PC 16:1_20:5

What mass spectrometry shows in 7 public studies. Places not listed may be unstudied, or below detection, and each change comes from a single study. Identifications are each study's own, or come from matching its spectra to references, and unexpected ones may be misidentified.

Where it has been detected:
liver (Mus musculus)  2 studies
Abram cells (Canis lupus familiaris)  1 study
Angus cells (Canis lupus familiaris)  1 study
Bliley cells (Canis lupus familiaris)  1 study
CML10C2 cells (Canis lupus familiaris)  1 study
CML6M cells (Canis lupus familiaris)  1 study
CMT12 cells (Canis lupus familiaris)  1 study
CMT27 cells (Canis lupus familiaris)  1 study
CTAC cells (Canis lupus familiaris)  1 study
Cindy-HSA cells (Canis lupus familiaris)  1 study
D17 cells (Canis lupus familiaris)  1 study
DH82 cells (Canis lupus familiaris)  1 study
Den-HSA cells (Canis lupus familiaris)  1 study
Gracie cells (Canis lupus familiaris)  1 study
HMPOS cells (Canis lupus familiaris)  1 study
Jones cells (Canis lupus familiaris)  1 study
Kinsey cells (Canis lupus familiaris)  1 study
McKinley cells (Canis lupus familiaris)  1 study
Moresco cells (Canis lupus familiaris)  1 study
Nike cells (Canis lupus familiaris)  1 study
OS24 cells (Canis lupus familiaris)  1 study
OSA8 cells (Canis lupus familiaris)  1 study
PARKS cells (Canis lupus familiaris)  1 study
SB cells (Canis lupus familiaris)  1 study
STSA-1 cells (Canis lupus familiaris)  1 study
Tyler1 cells (Canis lupus familiaris)  1 study
Tyler2 cells (Canis lupus familiaris)  1 study
Yamane cells (Canis lupus familiaris)  1 study
HEK293 cells (Homo sapiens)  1 study
dried blood spots (Homo sapiens)  1 study
blood serum (Homo sapiens)  1 study
Hep3B cells (Homo sapiens)  1 study
adrenal gland (Mus musculus)  1 study
small intestine (Mus musculus)  1 study
blood serum (Mus musculus)  1 study
optic chiasm (Xenopus laevis)  1 study

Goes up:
liver of 8-10 week old male C57BL/6J mice; Fads2 knockout vs wild type: 3x (n=3)

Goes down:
human Hep3B cells expressing PNPLA3(I148M); oleic acid (24 h) vs basal medium, in PNPLA3(I148M) cells: 2.9x (n=12)